Stk17b, Serine/threonine-protein kinase 17B, Mus musculus

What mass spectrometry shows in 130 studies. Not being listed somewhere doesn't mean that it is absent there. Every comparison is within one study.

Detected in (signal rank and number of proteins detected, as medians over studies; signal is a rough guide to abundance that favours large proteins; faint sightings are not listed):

- natural killer cells — #1100 of 4600 (2 studies, 1000 to 1100)
- CD8+ T cells — #1400 of 6700 (11 studies, middle half 1300 to 2600)
- splenic red pulp macrophages — #1400 of 6400 (1 study)
- induced regulatory T cells — #1200 of 3800 (1 study)
- blood myeloid cells — #1600 of 6000 (1 study)
- B cells — #1600 of 6000 (3 studies, 1300 to 4600)
- γδT17 cells — #1600 of 6100 (1 study)
- activated splenocytes — #1500 of 5000 (1 study)
- cytotoxic T cells — #1800 of 6600 (5 studies, 1600 to 2700)
- lung neutrophils — #1500 of 4000 (2 studies, 1400 to 1500)
- CD4+ T cells — #1900 of 6100 (9 studies, middle half 1300 to 2000)
- MutuDC cells — #1900 of 6400 (1 study)
- spleen B cells — #1900 of 5900 (2 studies, 1800 to 1900)
- marginal zone B cells — #1800 of 4900 (1 study)
- splenic marginal zone B cells — #1800 of 4900 (1 study)
- thymus — #2300 of 7800 (3 studies, 2200 to 2800)
- synovial fluid cells — #1400 of 3100 (1 study)
- T cells — #2000 of 6100 (3 studies, 1400 to 3100)
- Hoxb8-derived neutrophils — #1700 of 3900 (1 study)
- naive CD8+ T cells — #1800 of 4700 (2 studies, 1800 to 1900)
- bone marrow neutrophils — #1800 of 4100 (2 studies, 1600 to 1900)
- T-cell blasts — #1800 of 4100 (1 study)
- spleen T cells — #1600 of 3300 (1 study)
- lymph node T cells — #2600 of 7000 (1 study)
- pre-B cells — #1700 of 3100 (1 study)
- calvaria — #2200 of 4600 (1 study)
- naive CD4+ T cells — #2000 of 3800 (3 studies, 1800 to 2800)
- spleen — #2700 of 6800 (10 studies, middle half 2500 to 3600)
- activated B cells — #2900 of 7800 (2 studies, 2100 to 3800)
- immortalized bone marrow-derived macrophages — #2500 of 5100 (1 study)
- Ba/F3 cells — #2500 of 5300 (2 studies, 2400 to 2600)
- Th17 cells — #2900 of 6000 (1 study)
- round spermatids — #3100 of 7000 (1 study)
- thoracic aorta — #3400 of 7900 (1 study)
- blood basophils — #2300 of 3700 (1 study)
- Hoxb8-derived macrophages — #2700 of 5100 (2 studies)
- peritoneal exudate cells — #2600 of 4700 (1 study)
- AML cells — #2900 of 5600 (1 study)
- forearm bone — #3100 of 6400 (1 study)
- activated CD4+ T cells — #2800 of 4800 (1 study)
- Th2 cells — #3500 of 7200 (2 studies, 3400 to 3600)
- immortalized macrophages — #2900 of 4900 (1 study)
- testis — #3900 of 8400 (3 studies, 3700 to 5000)
- femur — #3400 of 6200 (1 study)
- spermatocytes — #3600 of 7000 (1 study)
- embryonic fibroblasts — #3800 of 7800 (4 studies, 3200 to 4600)
- bone marrow — #3700 of 7600 (2 studies, 3400 to 4100)
- pelvis — #3400 of 6100 (1 study)
- peritoneal macrophages — #3700 of 6800 (1 study)
- ileum — #3500 of 6100 (1 study)
- bone marrow inflammatory monocytes — #3800 of 6700 (1 study)
- mast cells — #3800 of 6600 (1 study)
- pancreatic cancer organoids — #3500 of 5100 (1 study)
- spinal cord macrophages — #4500 of 8400 (1 study)
- distal colon — #3900 of 6000 (1 study)
- proximal colon — #3900 of 5900 (1 study)
- colon epithelial cells — #4300 of 7300 (2 studies, 3900 to 4800)
- cerebellum — #4300 of 6500 (2 studies, 3800 to 4800)
- colon epithelium (Mus musculus with Citrobacter rodentium) — #4300 of 6300 (1 study)
- C2C12 cells — #4600 of 7200 (1 study)
- spermatogonia — #4700 of 7300 (1 study)
- N9 microglia — #4400 of 6300 (1 study)
- bone marrow-derived macrophages — #4600 of 7000 (4 studies, 4300 to 5000)
- embryonic stem cells — #4800 of 7200 (1 study)
- IMG microglial cells — #5200 of 8300 (1 study)
- lung — #5600 of 9100 (3 studies, 2500 to 6100)
- BV-2 cells — #5400 of 8100 (1 study)
- visceral adipose tissue — #6100 of 8700 (1 study)

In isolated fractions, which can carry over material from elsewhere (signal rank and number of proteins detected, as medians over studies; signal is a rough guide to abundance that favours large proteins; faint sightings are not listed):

- bone marrow neutrophils, neutrophil extracellular traps — #1400 of 4600 (1 study)
- bone marrow, cytoplasm — #2000 of 7300 (1 study)

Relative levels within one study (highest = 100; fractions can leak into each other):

- cerebellum 100, cerebral cortex 25

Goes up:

- GATA-2 -77 enhancer mutant vs wild type, in FACS-sorted blood progenitor cells from mice: 1.9-fold (n=3)
- Compound 27 Elovl1 inhibitor (5 days) vs vehicle, in cytoplasmic fraction of bone marrow cells from INR leukemic mice co-cultured with bone marrow endothelial cells: 1.5-fold (n=3)
- leukemia with heterozygous mutant IL7R vs control pro/pre-B cells, in sorted CD45-intermediate B220-intermediate IgM-negative pro- and pre-B cell precursors from bone marrow of mice: 1.6-fold (n=3)
- 24 h of epiblast-like cell induction vs untreated, in mouse embryonic stem cells (E14TG2a) differentiated towards epiblast-like cells: 2.5-fold (n=4)
- 48 h of epiblast-like cell induction vs untreated, in mouse embryonic stem cells (E14TG2a) differentiated towards epiblast-like cells: 2.9-fold (n=4)
- 72 h of epiblast-like cell induction vs untreated, in mouse embryonic stem cells (E14TG2a) differentiated towards epiblast-like cells: 3.5-fold (n=4)
- catalytic-mutant LSD1 (A540E/K662A) rescue vs Lsd1 knockout, in mouse CCE embryonic stem cells: 1.3-fold (n=4)
- day 4 neutrophils vs day 0 progenitors, control cells, in neutrophils differentiated from mouse Hoxb8 cells for 4 days vs mouse Hoxb8 cell-derived progenitors, before differentiation: 18-fold (n=3)
- Foxn1 overexpression vs GFP control, both in normoxia, in cultured mouse keratinocytes co-cultured with dermal fibroblasts: 1.8-fold
- Foxn1 overexpression vs GFP control, both in hypoxia, in cultured mouse keratinocytes co-cultured with dermal fibroblasts: 1.7-fold
- CDAHFD vs regular chow, in liver of mice: 1.7-fold (n=6)
- cerulein-induced acute pancreatitis vs sham, in pancreas of mice: 1.7-fold (n=6)
- zygotene vs leptotene spermatocytes, in sorted male germ cells from mouse testis: 2.6-fold (n=3)
- 4 weeks vs 1 week of age, in spleen of C57BL/6J mice: 2.7-fold (n=10)
- Mov10l1 conditional knockout vs littermate control, in testes of adult mice: 2.8-fold (n=5)

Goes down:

- smooth muscle Srf knockout vs Cre-negative control, in whole aorta of Srf-floxed mice treated with tamoxifen: 1.7-fold (n=6)
- LPS + IL-4 stimulation vs naive, in primary B cells from mouse lymph nodes, activated in culture: 2-fold (n=3)
- activated vs naive, in primary B cells from mouse lymph nodes: 2.1-fold (n=3)
- LPS and IL-4 (24 h) vs naive, in CD19+ B cells sorted from lymph nodes of adult C57BL/6 mice: 2.1-fold (n=3)
- TLR9 ligand added vs none, in wild-type B cells stimulated with anti-IgM and anti-CD40, in splenic CD23+ B cells from mice, purified and stimulated in vitro: 1.3-fold (n=4)
- anti-CD40 + IL-4 (40 h) vs naive, in B cells purified from lymph nodes of adult C57BL/6 mice: 3-fold (n=3)
- anti-IgM (40 h) vs naive, in B cells purified from lymph nodes of adult C57BL/6 mice: 1.7-fold (n=3)
- anti-IgM + anti-CD40 (40 h) vs naive, in B cells purified from lymph nodes of adult C57BL/6 mice: 2.1-fold (n=3)
- anti-IgM + anti-CD40 + IL-4 (40 h) vs naive, in B cells purified from lymph nodes of adult C57BL/6 mice: 2.7-fold (n=3)
- anti-IgM + IL-4 (40 h) vs naive, in B cells purified from lymph nodes of adult C57BL/6 mice: 2.9-fold (n=3)
- quizartinib (24 h) vs untreated, in mouse Ba/F3 cells expressing FLT3-ITD with the insertion in the juxtamembrane domain: 3-fold (n=4)
- quizartinib (24 h) vs untreated, in mouse Ba/F3 cells expressing FLT3-ITD with the insertion in the tyrosine kinase domain: 2.3-fold (n=4)
- CD3/CD28 activation for 24 h vs non-stimulated, empty vector, in primary CD4+ T cells from mice transduced with an empty vector: 2.4-fold (n=4)
- CD3/CD28 activation for 48 h vs non-stimulated, empty vector, in primary CD4+ T cells from mice transduced with an empty vector: 3.5-fold (n=4)
- Dot1l knockout vs wild type, in mouse CD8 T cells activated and expanded in culture for 8 days: 1.6-fold (n=4)
- CD3/CD28 stimulation for 48 h vs not stimulated, Foxk1 knockout, in CD8+ T cells from wild-type mice: 3.1-fold (n=4)
- wild-type C. rodentium-attached cells (6 dpi) vs uninfected, in EpCAM+ colonic epithelial cells sorted from distal colon of C57BL/6 mice: 4.1-fold (n=3)
- CRM12 C. rodentium-attached cells (6 dpi) vs uninfected, in EpCAM+ colonic epithelial cells sorted from distal colon of C57BL/6 mice: 3-fold (n=3)
- 2i + LIF medium vs serum + LIF medium, in 46C mouse embryonic stem cells: 1.7-fold (n=2)
- LPS (6 h) vs untreated, in immortalised bone marrow-derived macrophages (iBMDM) from mice, control sgRNA: 4.5-fold (n=4)
- wild-type Citrobacter rodentium infection vs uninfected, in intestinal epithelial cells isolated from the colon of mice: 2-fold (n=2)
- Slc6a6 (TauT) knockout vs wild type, in Lin-negative leukemia stem cells sorted from spleens of leukemic mice: 2.2-fold (n=5)
- lanifibranor (30 mg/kg, 21 days) vs vehicle, in liver of female Lal-/- (lysosomal acid lipase-deficient) mice: 1.9-fold (n=4)
- IL-4 vs untreated, in cultured primary mouse mast cells: 1.7-fold (n=4)
- IgE and IL-4 vs untreated, in cultured primary mouse mast cells: 1.9-fold (n=4)
- IL-4 and IL-33 vs untreated, in cultured primary mouse mast cells: 1.6-fold (n=4)
- IgE, IL-4 and IL-33 vs untreated, in cultured primary mouse mast cells: 1.5-fold (n=4)
- Stra8-Cre Rnu11 (U11 snRNA) knockout vs control, in testes of postnatal day 14 mice: 1.7-fold (n=3)
- pathogenic Th2 (TSLP + anti-GITR) vs classical Th2 polarisation, in HDAC1 knockout cells, in in vitro polarised CD4+ T cells from spleen and lymph nodes of mice: 1.3-fold (n=4)

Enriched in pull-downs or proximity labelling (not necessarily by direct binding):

- CD6-Strep-tag pull-down vs untagged wild-type control, both unstimulated, in Strep-Tactin pull-downs from long-term expanded primary CD4+ T cells of C57BL/6 mice: quantified only in CD6 unstimulated (n=5)
- CD5-OST pull-down vs wild-type control pull-down, anti-CD3 and anti-CD4 stimulation for 30 s, in Strep-Tactin pull-downs from short-term expanded primary CD4+ T cells of mice: quantified only in CD5 30 s (n=3)
- C15-TurboID proximity labeling vs 802-TurboID control, in streptavidin pull-downs from mouse cells expressing ectromelia virus C15 protein constructs: 2.2-fold (n=5)

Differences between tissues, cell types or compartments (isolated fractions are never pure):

- sorted mast cells vs total peritoneal exudate cells, in Mus musculus: 4.4-fold lower (n=6)
- exosomes vs parental cell lysate, in Mus musculus T-cell blasts: 5.6-fold lower (n=3)
- exosomes vs parental cell lysate, in Mus musculus T-cell blasts: 1.7-fold lower (n=3)
- thymus vs spleen, in Mus musculus: 1.7-fold lower (n=3)

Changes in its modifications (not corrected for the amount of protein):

- S10 phosphorylation (Q8BG48): JAK2 V617F vs wild-type JAK2, both untreated, in mouse Ba/F3 pro-B cells expressing JAK2: 1.7-fold higher (n=4)
- S10 phosphorylation (Q8BG48): EPO vs untreated, wild-type JAK2, in mouse Ba/F3 pro-B cells expressing JAK2: 3.6-fold higher (n=4)
- S10 phosphorylation (Q8BG48): ruxolitinib and EPO vs EPO alone, wild-type JAK2, in mouse Ba/F3 pro-B cells expressing JAK2: 19-fold lower (n=4)
- S362 phosphorylation (Q8BG48): quizartinib (24 h) vs untreated, in mouse Ba/F3 cells expressing FLT3-ITD with the insertion in the juxtamembrane domain: 2.7-fold lower (n=4)
- S362 phosphorylation (Q8BG48): Fgfr2 lacking exon 18 overexpression vs GFP, in mouse NMuMG mammary epithelial cells stably expressing the indicated construct: 2.4-fold higher (n=4)
- S362 phosphorylation (Q8BG48): Fgfr2 lacking exon 18 vs full-length Fgfr2, in mouse NMuMG mammary epithelial cells stably expressing the indicated construct: 1.9-fold higher (n=4)
- T21 phosphorylation (Q8BG48): JAK2 V617F vs wild-type JAK2, both untreated, in mouse Ba/F3 pro-B cells expressing JAK2: 1.7-fold higher (n=4)